Proteome of the trigeminal ganglion in sham-operated female Sprague-Dawley rats (1 to 437 of 4811)

Trigeminal ganglia were taken from female Sprague-Dawley rats seven days after a sham operation through the mouth. The sham operation served as the control for a chronic constriction injury of the infraorbital nerve, a model of trigeminal neuropathic pain. The ganglion holds the cell bodies of facial sensory neurons together with satellite glia, Schwann cells and their myelinated axons.

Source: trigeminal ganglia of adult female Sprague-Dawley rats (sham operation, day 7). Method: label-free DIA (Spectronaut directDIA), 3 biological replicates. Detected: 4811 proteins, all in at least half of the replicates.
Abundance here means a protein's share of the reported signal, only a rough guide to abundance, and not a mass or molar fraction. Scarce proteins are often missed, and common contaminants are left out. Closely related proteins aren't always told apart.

Rank,Gene name,Name,Share (ppm)
1,Mpz,Myelin protein P0,28000
2,Mbp,Myelin basic protein,25000
3,Plp1,Myelin proteolipid protein,22000
4,Gfap,Glial fibrillary acidic protein,19000
5,Actb,"Actin, cytoplasmic 1",18000
6,Nefl,Neurofilament light polypeptide,18000
7,Nefm,Neurofilament medium polypeptide,16000
8,Nefh,Neurofilament heavy chain,12000
9,Gapdh,Glyceraldehyde-3-phosphate dehydrogenase,12000
10,Cnp,"2',3'-cyclic-nucleotide 3'-phosphodiesterase",10000
11,Tuba1b,Tubulin alpha-1B chain,10000
12,Tubb5,Tubulin beta-5 chain,9300
13,Prx,Periaxin,9000
14,Nxn,Nucleoredoxin,8600
15,Vim,Vimentin,7900
16,Hspa8,Heat shock cognate 71 kDa protein,7400
17,Rps27a,Ubiquitin-ribosomal protein eS31 fusion protein,7400
18,Dpysl2,Dihydropyrimidinase-related protein 2,6600
19,Atp1a2,Sodium/potassium-transporting ATPase subunit alpha-2,6600
20,Ppia,Peptidyl-prolyl cis-trans isomerase A,6500
21,Pkm,Pyruvate kinase PKM,6400
22,Q00715,Histone H2B type 1,6100
23,Ldhb,L-lactate dehydrogenase B chain,6000
24,Pebp1,Phosphatidylethanolamine-binding protein 1,5800
25,Mdh1,"Malate dehydrogenase, cytoplasmic",5700
26,Prph,Peripherin,5600
27,H2aj,Histone H2A.J,5300
28,Ckb,Creatine kinase B-type,5300
29,Tubb6,Tubulin beta chain,5100
30,Anxa5,Annexin A5,4900
31,Atp5f1b,"ATP synthase F(1) complex catalytic subunit beta, mitochondrial",4500
32,Hsp90ab1,Heat shock protein HSP 90-beta,4500
33,Eef1a1,Elongation factor 1-alpha 1,4100
34,Atp1a1,Sodium/potassium-transporting ATPase subunit alpha-1,4000
35,Aldoa,Fructose-bisphosphate aldolase A,3900
36,Atp1b1,Sodium/potassium-transporting ATPase subunit beta-1,3800
37,Mog,Myelin-oligodendrocyte glycoprotein,3700
38,Atp5f1a,"ATP synthase F(1) complex subunit alpha, mitochondrial",3700
39,Mag,Myelin-associated glycoprotein,3600
40,Eno1,Alpha-enolase,3500
41,Sncg,"Synuclein, gamma",3200
42,Uchl1,Ubiquitin carboxyl-terminal hydrolase isozyme L1,3100
43,Tuba4a,Tubulin alpha-4A chain,3000
44,Mdh2,"Malate dehydrogenase, mitochondrial",3000
45,Tubb4b,Tubulin beta-4B chain,3000
46,Anxa2,Annexin A2,2900
47,Crmp1,Dihydropyrimidinase-related protein 1,2800
48,Cfl1,Cofilin-1,2800
49,Mif,Macrophage migration inhibitory factor,2700
50,Ldha,L-lactate dehydrogenase A chain,2700
51,Gnb2,Guanine nucleotide-binding protein G(I)/G(S)/G(T) subunit beta-2,2500
52,Got2,"Aspartate aminotransferase, mitochondrial",2500
53,Sirt2,NAD-dependent protein deacetylase sirtuin-2,2400
54,Ahnak2,AHNAK nucleoprotein 2,2300
55,Epb41l2,Erythrocyte membrane protein band 4.1-like 2,2200
56,Slc25a4,ADP/ATP translocase 1,2200
57,Tf,Serotransferrin,2200
58,Slc25a5,ADP/ATP translocase 2,2200
59,Atp1a4,Sodium/potassium-transporting ATPase subunit alpha-4,2100
60,Ywhae,14-3-3 protein epsilon,2100
61,Lgals1,Galectin-1,2100
62,Arhgdia,Rho GDP-dissociation inhibitor 1,2000
63,Anxa6,Annexin,2000
64,S100a6,Protein S100-A6,2000
65,H1-4,Histone H1.4,2000
66,Prdx2,Peroxiredoxin-2,2000
67,Ywhag,14-3-3 protein gamma,1900
68,Ywhaz,14-3-3 protein zeta/delta,1900
69,Hspa12a,Heat shock 70 kDa protein 12A,1800
70,Calm1/Calm2/Calm3,Calmodulin-1,1800
71,Pmp2,Myelin P2 protein,1800
72,Cox4i1,"Cytochrome c oxidase subunit 4 isoform 1, mitochondrial",1700
73,Park7,Parkinson disease protein 7 homolog,1700
74,Akr1b1,Aldo-keto reductase family 1 member B1,1700
75,Got1,"Aspartate aminotransferase, cytoplasmic",1700
76,Hspe1,"10 kDa heat shock protein, mitochondrial",1700
77,Aco2,"Aconitate hydratase, mitochondrial",1700
78,Nid1,Nidogen 1,1700
79,Cd9,CD9 antigen,1700
80,Prdx5,Peroxiredoxin-5,1700
81,Nsf,Vesicle-fusing ATPase,1600
82,Ina,Alpha-internexin,1600
83,Tubb3,Tubulin beta-3 chain,1600
84,Eno2,Gamma-enolase,1600
85,Mapk3,Mitogen-activated protein kinase 3,1600
86,Ywhah,14-3-3 protein eta,1600
87,Sptan1,"Spectrin alpha chain, non-erythrocytic 1",1600
88,Endod1,Endonuclease domain containing 1,1500
89,Prdx6,Peroxiredoxin-6,1500
90,Aldoc,Fructose-bisphosphate aldolase C,1500
91,Hsp90aa1,Heat shock protein HSP 90-alpha,1500
92,Stmn1,Stathmin,1500
93,Rab1A,Ras-related protein Rab-1A,1500
94,Vat1,Synaptic vesicle membrane protein VAT-1 homolog,1400
95,Lamc1,Laminin subunit gamma-1,1400
96,Map1b,Microtubule-associated protein 1B,1400
97,Ahnak,AHNAK nucleoprotein,1400
98,Atp1a3,Sodium/potassium-transporting ATPase subunit alpha-3,1400
99,Pgk1,Phosphoglycerate kinase 1,1400
100,Sptbn1,Spectrin beta chain,1400
101,Pygm,"Alpha-1,4 glucan phosphorylase",1300
102,Txn,Thioredoxin,1300
103,Bcas1,Brain enriched myelin associated protein 1,1300
104,Dstn,Destrin,1300
105,Pdia3,Protein disulfide-isomerase A3,1300
106,Cs,"Citrate synthase, mitochondrial",1300
107,Prdx1l1,Peroxiredoxin-1,1300
108,Pgam1,Phosphoglycerate mutase 1,1300
109,Cd81,Tetraspanin,1300
110,Hnrnpa2b1,Heterogeneous nuclear ribonucleoproteins A2/B1,1300
111,Ddt,D-dopachrome decarboxylase,1300
112,Glud1,"Glutamate dehydrogenase 1, mitochondrial",1300
113,Ak1,Adenylate kinase isoenzyme 1,1300
114,F7FPP7,,1300
115,Sod1,Superoxide dismutase [Cu-Zn],1200
116,Tubb4a,Tubulin beta chain,1200
117,Tppp3,Tubulin polymerization-promoting protein family member 3,1200
118,Fabp5,Fatty acid-binding protein 5,1200
119,Ddah2,Putative hydrolase DDAH2,1200
120,Nme2,Nucleoside diphosphate kinase B,1200
121,Rap1a,Ras-related protein Rap-1A,1200
122,Gdi1,Rab GDP dissociation inhibitor alpha,1200
123,Plec,Plectin,1200
124,Gdi2,Rab GDP dissociation inhibitor beta,1200
125,Tubb2b,Tubulin beta-2B chain,1200
126,Pfkm,ATP-dependent 6-phosphofructokinase,1200
127,Mug1,Murinoglobulin-1,1200
128,Gnao1,Guanine nucleotide-binding protein G(o) subunit alpha,1200
129,Tpi1,Triosephosphate isomerase,1200
130,Vdac2,Non-selective voltage-gated ion channel VDAC2,1200
131,Ncam1,Neural cell adhesion molecule 1,1200
132,Gsn,Gelsolin,1200
133,Pygb,"Glycogen phosphorylase, brain form",1200
134,Hsp90b1,Endoplasmin,1200
135,Dnm1,Dynamin-1,1200
136,Phgdh,D-3-phosphoglycerate dehydrogenase,1100
137,Hspa5,Endoplasmic reticulum chaperone BiP,1100
138,Hspa2,Heat shock-related 70 kDa protein 2,1100
139,Lamb2,Laminin subunit beta-2,1100
140,Gpi,Glucose-6-phosphate isomerase,1100
141,Ywhaq,14-3-3 protein theta,1100
142,Col1a2,Collagen alpha-2(I) chain,1100
143,Tkt,Transketolase,1100
144,S100a10,Protein S100-A10,1100
145,Dpysl3,Dihydropyrimidinase-related protein 3,1100
146,Gnai2,Guanine nucleotide-binding protein G(i) subunit alpha-2,1000
147,Cd59,CD59 glycoprotein,1000
148,Atp1b2,Sodium/potassium-transporting ATPase subunit beta-2,1000
149,Fscn1,Fascin,1000
150,Cadm4,Cell adhesion molecule 4,1000
151,Pcbp1,Poly(rC) binding protein 1,1000
152,Marcks,Myristoylated alanine-rich C-kinase substrate,1000
153,Hspg2,Basement membrane-specific heparan sulfate proteoglycan core protein,1000
154,Uqcrc2,"Cytochrome b-c1 complex subunit 2, mitochondrial",1000
155,Map1a,Microtubule-associated protein 1A,1000
156,Fbxo2,F-box protein 2,1000
157,Padi2,Protein-arginine deiminase type-2,1000
158,Rtn4,Reticulon-4,980
159,Ckmt1,"Creatine kinase U-type, mitochondrial",980
160,Vat1l,Vesicle amine transport 1-like,970
161,Wdr1,WD repeat-containing protein 1,960
162,Ran,GTP-binding nuclear protein Ran,950
163,A0A8I6GF99,,940
164,Vcp,Transitional endoplasmic reticulum ATPase,940
165,Pls3,Plastin-3,940
166,Gnb1,Guanine nucleotide-binding protein G(I)/G(S)/G(T) subunit beta-1,940
167,Cltc,Clathrin heavy chain,930
168,Septin7,Septin-7,920
169,Dpysl5,Dihydropyrimidinase-related protein 5,910
170,Lama2,Laminin subunit alpha 2,900
171,Ube2v1,Ubiquitin conjugating enzyme E2 V1,890
172,Dync1h1,Cytoplasmic dynein 1 heavy chain 1,890
173,Lamb1,Laminin subunit beta-1,880
174,Hspb1,Heat shock protein beta-1,880
175,Idh3a,"Isocitrate dehydrogenase [NAD] subunit alpha, mitochondrial",850
176,Col1a1,Collagen alpha-1(I) chain,850
177,Rab5a,Ras-related protein Rab-5A,840
178,Eef2,Elongation factor 2,830
179,Gstp1,Glutathione S-transferase P,830
180,Lmna,Lamin A/C,820
181,Ndrg2,Protein NDRG2,820
182,Plcd1,"1-phosphatidylinositol 4,5-bisphosphate phosphodiesterase delta-1",810
183,Lum,Lumican,800
184,Atp5f1c,"ATP synthase F(1) complex subunit gamma, mitochondrial",800
185,Cox5b,"Cytochrome c oxidase subunit 5B, mitochondrial",790
186,Idh2,"Isocitrate dehydrogenase [NADP], mitochondrial",790
187,Aldh1l1,Cytosolic 10-formyltetrahydrofolate dehydrogenase,790
188,Rab7a,Ras-related protein Rab-7a,790
189,Ahsg,Alpha-2-HS-glycoprotein,780
190,Hint1,Adenosine 5'-monophosphoramidase HINT1,780
191,Stip1,Stress-induced-phosphoprotein 1,770
192,Pcbp2,Poly(rC) binding protein 2,770
193,H4c2,Histone H4,770
194,Uqcrfs1,"Cytochrome b-c1 complex subunit Rieske, mitochondrial",760
195,A0A8I6AVL2,,760
196,Fasn,Fatty acid synthase,760
197,Tpm4,Tropomyosin alpha-4 chain,760
198,Arpc4,Actin-related protein 2/3 complex subunit 4,760
199,Cpne6,Copine-6,750
200,Cox5a,"Cytochrome c oxidase subunit 5A, mitochondrial",750
201,Capg,Macrophage-capping protein,750
202,Hk1,hexokinase,740
203,Epb41l3,Erythrocyte membrane protein band 4.1-like 3,730
204,Atp5f1d,"ATP synthase F(1) complex subunit delta, mitochondrial",730
205,A0A8I5ZUJ9,,730
206,Mt-co2,Cytochrome c oxidase subunit 2,730
207,Pea15,Astrocytic phosphoprotein PEA-15,730
208,Gstm1,Glutathione S-transferase Mu 1,720
209,Dcn,Decorin,720
210,Hadhb,"Trifunctional enzyme subunit beta, mitochondrial",710
211,Ube2n,Ubiquitin-conjugating enzyme E2 N,710
212,Pdha1,Pyruvate dehydrogenase E1 component subunit alpha,710
213,Phb1,Prohibitin 1,710
214,Rap1gds1,Rap1 GTPase-GDP dissociation stimulator 1,710
215,Rhoa,Ras homolog family member A,710
216,Gsta3,Glutathione S-transferase alpha-3,710
217,Hspd1,"60 kDa heat shock protein, mitochondrial",700
218,Map4,Microtubule-associated protein,700
219,Rac1,Ras-related C3 botulinum toxin substrate 1,700
220,Sh3bgrl3,SH3 domain-binding glutamic acid-rich-like protein 3,700
221,Gnaq,Guanine nucleotide-binding protein G(q) subunit alpha,700
222,Eif4a2,Eukaryotic initiation factor 4A-II,690
223,Ndrg1,Protein NDRG1,690
224,Rufy3,RUN and FYVE domain containing 3,690
225,Q66H18,,690
226,Hbb-b1,Globin a1,690
227,Stxbp1,Syntaxin-binding protein 1,680
228,Dlat,"Dihydrolipoyllysine-residue acetyltransferase component of pyruvate dehydrogenase complex, mitochondrial",680
229,Vapa,Vesicle-associated membrane protein-associated protein A,670
230,Glul,Glutamine synthetase,670
231,Hspa9,"Stress-70 protein, mitochondrial",670
232,Slc4a4,Electrogenic sodium bicarbonate cotransporter 1,670
233,Vdac3,Non-selective voltage-gated ion channel VDAC3,660
234,Ca2,Carbonic anhydrase 2,660
235,Calr,Calreticulin,660
236,Rps3,Small ribosomal subunit protein uS3,660
237,Ddah1,"N(G),N(G)-dimethylarginine dimethylaminohydrolase 1",660
238,Dbi,Acyl-CoA-binding protein,650
239,Canx,Calnexin,650
240,Hnrnpu,Heterogeneous nuclear ribonucleoprotein U,640
241,Csrp1,Cysteine and glycine-rich protein 1,640
242,Ehd3,EH domain-containing protein 3,640
243,Vdac1,Non-selective voltage-gated ion channel VDAC1,640
244,Atp5mf,"ATP synthase F(0) complex subunit f, mitochondrial",640
245,Apod,Apolipoprotein D,630
246,Eif4a3,Eukaryotic initiation factor 4A-III,630
247,A0A8I6AQJ5,,630
248,Pcmt1,Protein-L-isoaspartate(D-aspartate) O-methyltransferase,630
249,Usp5,Ubiquitin carboxyl-terminal hydrolase,630
250,Hspa1l,Heat shock 70 kDa protein 1-like,630
251,Synm,Synemin,620
252,Uba1,Ubiquitin-like modifier-activating enzyme 1,610
253,Impa1,Inositol-1-monophosphatase,610
254,Avil,Advillin,610
255,Arf4,ADP-ribosylation factor 4,610
256,Anxa4,Annexin,600
257,Hmgcs1,"Hydroxymethylglutaryl-CoA synthase, cytoplasmic",600
258,Cntn1,Contactin-1,600
259,Hspa4,Heat shock 70 kDa protein 4,600
260,Mapk1,Mitogen-activated protein kinase 1,600
261,Lancl1,Glutathione S-transferase LANCL1,590
262,Slc6a11,Sodium- and chloride-dependent GABA transporter 3,590
263,Ppib,Peptidyl-prolyl cis-trans isomerase B,580
264,Uqcrc1,"Cytochrome b-c1 complex subunit 1, mitochondrial",580
265,Rab2a,small monomeric GTPase,580
266,Septin9,Septin-9,580
267,Cct8,T-complex protein 1 subunit theta,570
268,Vsnl1,Visinin-like protein 1,570
269,Acta2,"Actin, aortic smooth muscle",570
270,Myl6,Myosin light polypeptide 6,570
271,Atp5po,"ATP synthase peripheral stalk subunit OSCP, mitochondrial",570
272,Rida,2-iminobutanoate/2-iminopropanoate deaminase,570
273,Eef1g,Elongation factor 1-gamma,560
274,Slc3a2,Amino acid transporter heavy chain SLC3A2,560
275,Akr1a1,Aldo-keto reductase family 1 member A1,550
276,Lxn,Latexin,550
277,Tgfbi,Transforming growth factor-beta-induced protein ig-h3,550
278,Rtn3,Reticulon-3,550
279,Ndufs1,"NADH-ubiquinone oxidoreductase 75 kDa subunit, mitochondrial",540
280,Nfasc,Neurofascin,540
281,Capn2,Calpain-2 catalytic subunit,540
282,Col4a1,Collagen type IV alpha 1 chain,540
283,Fkbp1a,Peptidyl-prolyl cis-trans isomerase FKBP1A,540
284,Aars1,"Alanine--tRNA ligase, cytoplasmic",540
285,Ahsa1,Activator of 90 kDa heat shock protein ATPase homolog 1,540
286,C3,Complement C3,530
287,Rab6a,Ras-related protein Rab-6A,530
288,Pdhb,"Pyruvate dehydrogenase E1 component subunit beta, mitochondrial",530
289,Acly,ATP-citrate synthase,530
290,Sucla2,"Succinate--CoA ligase [ADP-forming] subunit beta, mitochondrial",520
291,Rhog,Rho-related GTP-binding protein RhoG,520
292,Calb2,Calretinin,520
293,Pafah1b1,Platelet-activating factor acetylhydrolase IB subunit alpha,520
294,Nras,GTPase NRas,520
295,Col6a2,Collagen alpha-2(VI) chain,520
296,Cand1,Cullin-associated NEDD8-dissociated protein 1,510
297,Acot7,Cytosolic acyl coenzyme A thioester hydrolase,510
298,Tcp1,T-complex protein 1 subunit alpha,510
299,Mapt,Microtubule-associated protein,510
300,Ahcy,Adenosylhomocysteinase,510
301,GLTP,Glycolipid transfer protein,510
302,Enoph1,Enolase-phosphatase E1,500
303,Svip,Small VCP/p97-interacting protein,500
304,Npepps,Aminopeptidase,500
305,Hnrnpa3,Heterogeneous nuclear ribonucleoprotein A3,500
306,Lcp1,Lymphocyte cytosolic protein 1,500
307,Ndufa9,"NADH dehydrogenase [ubiquinone] 1 alpha subcomplex subunit 9, mitochondrial",500
308,Atp5pd,"ATP synthase peripheral stalk subunit d, mitochondrial",490
309,Cct3,T-complex protein 1 subunit gamma,490
310,Anxa3,Annexin A3,490
311,Acat2,"Acetyl-CoA acetyltransferase, cytosolic",490
312,Acp1,Low molecular weight phosphotyrosine protein phosphatase,490
313,Pfn2,Profilin-2,490
314,Etfb,Electron transfer flavoprotein subunit beta,490
315,Hpcal1,Hippocalcin-like protein 1,490
316,Col6a3,Collagen type VI alpha 3 chain,490
317,Dlst,"Dihydrolipoyllysine-residue succinyltransferase component of 2-oxoglutarate dehydrogenase complex, mitochondrial",490
318,Col6a1,Collagen alpha-1(VI) chain,490
319,Omg,Oligodendrocyte-myelin glycoprotein,490
320,Palm,Paralemmin-1,480
321,Vcl,Vinculin,480
322,Atp6v1b2,"V-type proton ATPase subunit B, brain isoform",480
323,Cap1,Adenylyl cyclase-associated protein 1,480
324,Myo1d,Unconventional myosin-Id,480
325,Capza2,F-actin-capping protein subunit alpha-2,470
326,Sh3gl2,Endophilin-A1,470
327,Pfkp,"ATP-dependent 6-phosphofructokinase, platelet type",470
328,Map1lc3b,Microtubule-associated protein 1 light chain 3 beta,470
329,Serpina1,Alpha-1-antiproteinase,470
330,Bin1,Myc box-dependent-interacting protein 1,470
331,Ctsd,Cathepsin D,470
332,Ppp2r1a,Protein phosphatase 2 scaffold subunit A alpha,470
333,Ndufs2,"NADH dehydrogenase [ubiquinone] iron-sulfur protein 2, mitochondrial",470
334,Acy1a,Aminoacylase-1A,460
335,Cndp2,Cytosolic non-specific dipeptidase,460
336,Scrn1,Secernin-1,460
337,Eif4h,Eukaryotic translation initiation factor 4H,460
338,Hspa4l,Heat shock 70 kDa protein 4L,460
339,H1-0,Histone H1.0,460
340,Tecr,Very-long-chain enoyl-CoA reductase,460
341,Aldh6a1,"Methylmalonate-semialdehyde/malonate-semialdehyde dehydrogenase [acylating], mitochondrial",450
342,Pabpc1,Polyadenylate-binding protein 1,450
343,Bcat1,"Branched-chain-amino-acid aminotransferase, cytosolic",450
344,Otub1,Ubiquitin thioesterase OTUB1,450
345,Pfn1,Profilin-1,450
346,Sacm1l,Phosphatidylinositol-3-phosphatase SAC1,450
347,Atp5me,"ATP synthase F(0) complex subunit e, mitochondrial",440
348,Fgf1,Fibroblast growth factor 1,440
349,Nme1,Nucleoside diphosphate kinase A,440
350,Ahcyl1,Adenosylhomocysteinase-like 1,440
351,Serpina3k,Serine protease inhibitor A3K,440
352,A0A8L2UK94,,440
353,Skp1,S-phase kinase-associated protein 1,430
354,Gstm2,Glutathione S-transferase Mu 2,430
355,Cyb5r3,NADH-cytochrome b5 reductase 3,430
356,Pals2,"Protein associated with LIN7 2, MAGUK p55 family member",430
357,Rab11b,Ras-related protein Rab-11B,430
358,Ncald,Neurocalcin-delta,430
359,Glod4,Glyoxalase domain-containing protein 4,430
360,Gnas,Guanine nucleotide-binding protein G(s) subunit alpha isoforms short,430
361,Idh1,Isocitrate dehydrogenase [NADP] cytoplasmic,430
362,Rnh1,Ribonuclease inhibitor,420
363,Tagln3,Transgelin-3,420
364,Cadm3,Cell adhesion molecule 3,420
365,M0R3X6,,420
366,Itgb4,Integrin beta,420
367,Sod2,"Superoxide dismutase [Mn], mitochondrial",420
368,Add1,Alpha-adducin,420
369,Hsd17b10,3-hydroxyacyl-CoA dehydrogenase type-2,420
370,Epdr1,Mammalian ependymin-related protein 1,420
371,Ogdh,2-oxoglutarate dehydrogenase complex component E1,420
372,Slc25a12,Solute carrier family 25 member 12,420
373,Bcan,Brevican core protein,410
374,Hnrnph1,Heterogeneous nuclear ribonucleoprotein H2,410
375,Hapln2,Hyaluronan and proteoglycan link protein 2,410
376,Abat,"4-aminobutyrate aminotransferase, mitochondrial",410
377,Vcan,Versican core protein,410
378,Actr1a,Alpha-centractin,410
379,Ppp3cb,Serine/threonine-protein phosphatase 2B catalytic subunit beta isoform,410
380,Pdia6,Protein disulfide-isomerase A6,410
381,Septin8,Septin,410
382,Snca,Alpha-synuclein,410
383,Tpd52,Tumor protein D52,410
384,Serpina3l,Serpin family A member 3N,400
385,A0A8I6GKJ7,,400
386,Gng12,Guanine nucleotide-binding protein subunit gamma,400
387,Napa,Alpha-soluble NSF attachment protein,400
388,Rplp2,Large ribosomal subunit protein P2,400
389,Tax1bp3,Tax1-binding protein 3,400
390,Serpinh1,Serpin H1,400
391,Glo1,Lactoylglutathione lyase,400
392,Hpx,Hemopexin,400
393,Thy1,Thy-1 membrane glycoprotein,400
394,Acyp2,Acylphosphatase-2,390
395,Prelp,Prolargin,390
396,Cct4,T-complex protein 1 subunit delta,390
397,Col4a2,Collagen type IV alpha 2 chain,390
398,Dars1,"Aspartate--tRNA ligase, cytoplasmic",390
399,Gars1,Glycine--tRNA ligase,390
400,Hsd17b4,Peroxisomal multifunctional enzyme type 2,390
401,Psat1,Phosphoserine aminotransferase,390
402,Gda,Guanine deaminase,390
403,A0A140TAH9,,380
404,Acsf2,"Medium-chain acyl-CoA ligase ACSF2, mitochondrial",380
405,Slc12a2,Solute carrier family 12 member 2,380
406,Gpd1,"Glycerol-3-phosphate dehydrogenase [NAD(+)], cytoplasmic",380
407,Amph,Amphiphysin,380
408,Suclg1,"Succinate--CoA ligase [ADP/GDP-forming] subunit alpha, mitochondrial",380
409,Slc25a1,"Tricarboxylate transport protein, mitochondrial",380
410,Taldo1,Transaldolase,380
411,Usp14,Ubiquitin carboxyl-terminal hydrolase,380
412,Cltb,Clathrin light chain B,380
413,Hnrnpk,Heterogeneous nuclear ribonucleoprotein K,370
414,Hnrnpd,Heterogeneous nuclear ribonucleoprotein D0,370
415,Ap2b1,AP-2 complex subunit beta,370
416,Cp,Ceruloplasmin,370
417,Me1,NADP-dependent malic enzyme,370
418,Ptprz1,Receptor-type tyrosine-protein phosphatase zeta,370
419,Fabp7,"Fatty acid-binding protein, brain",370
420,Tufm,"Elongation factor Tu, mitochondrial",370
421,Kif5a,Kinesin family member 5A,370
422,Ndufs3,"NADH dehydrogenase [ubiquinone] iron-sulfur protein 3, mitochondrial",370
423,Sdha,"Succinate dehydrogenase [ubiquinone] flavoprotein subunit, mitochondrial",370
424,Mobp,Myelin-associated oligodendrocyte basic protein,360
425,Bsg,Basigin,360
426,Col15a1,Collagen type XV alpha 1 chain,360
427,Enpp6,Glycerophosphocholine cholinephosphodiesterase ENPP6,360
428,Arf2,ADP-ribosylation factor,360
429,Acat1,"Acetyl-CoA acetyltransferase, mitochondrial",360
430,Rpsa,Small ribosomal subunit protein uS2,360
431,Marcksl1,MARCKS-related protein,360
432,Cmpk1,UMP-CMP kinase,360
433,Lgi3,"Leucine-rich repeat LGI family, member 3",360
434,Ralb,Ras-related protein Ral-B,360
435,Aprt,Adenine phosphoribosyltransferase,350
436,Cdc42,Cell division control protein 42 homolog,350
437,Ptges3,Prostaglandin E synthase 3,350

Myelin proteins (myelin protein P0, myelin basic protein, proteolipid protein, periaxin) and the three neurofilament subunits rank near the top, reflecting the myelinated fibres and large sensory neurons that make up much of the ganglion. Peripherin and gamma-synuclein, both typical of sensory neurons, are also prominent.